**Rattus norvegicus Tesc – Calcineurin B homologous protein 3**

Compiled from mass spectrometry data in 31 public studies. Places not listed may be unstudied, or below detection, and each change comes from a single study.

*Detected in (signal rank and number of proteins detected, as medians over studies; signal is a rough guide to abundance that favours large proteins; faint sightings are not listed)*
* left ventricle  no. 1300 of 5400 (1 study)
* right ventricle  no. 1500 of 5300 (1 study)
* heart  no. 1400 of 4500 (6 studies, 990 to 2400)
* heart left ventricle  no. 1200 of 3400 (3 studies, 1100 to 1300)
* blood  no. 870 of 1400 (1 study)
* cardiomyocytes  no. 1700 of 4000 (3 studies, 1200 to 3200)
* brain  no. 2200 of 6100 (2 studies, 1300 to 3000)
* cerebellum molecular layer  no. 2300 of 5100 (1 study)
* left atrium  no. 2700 of 5600 (1 study)
* right atrium  no. 2800 of 5700 (1 study)
* nucleus accumbens  no. 3000 of 5900 (2 studies, 2700 to 3300)
* hippocampus  no. 3300 of 6800 (4 studies, 1900 to 3800)
* atrial cardiomyocytes  no. 2700 of 4400 (1 study)
* cerebellar white matter  no. 3100 of 4900 (1 study)
* trigeminal ganglion  no. 3100 of 4800 (1 study)
* spinal cord  no. 3900 of 6900 (2 studies, 3800 to 3900)
* frontal cortex  no. 3600 of 5800 (2 studies, 2600 to 4600)
* INS-1E cells  no. 6400 of 10000 (1 study)

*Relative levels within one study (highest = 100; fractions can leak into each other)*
* left ventricle 100, right ventricle 84, left atrium 24, right atrium 22

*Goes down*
* Tbx18 transduction vs GFP transduction [neonatal rat ventricular myocytes in culture]: 2-fold (n=5)

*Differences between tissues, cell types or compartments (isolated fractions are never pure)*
* cardiac fibroblasts vs cardiomyocytes [Rattus norvegicus]: quantified only in cardiomyocytes (n=3)
* cytoplasm vs total lysate [Rattus norvegicus INS-1E cells]: 1.8-fold higher (n=3)
* left atrium vs left ventricle [heart tissue of rats]: 4.1-fold lower (n=3)
* right atrium vs right ventricle [heart tissue of rats]: 3.8-fold lower (n=3)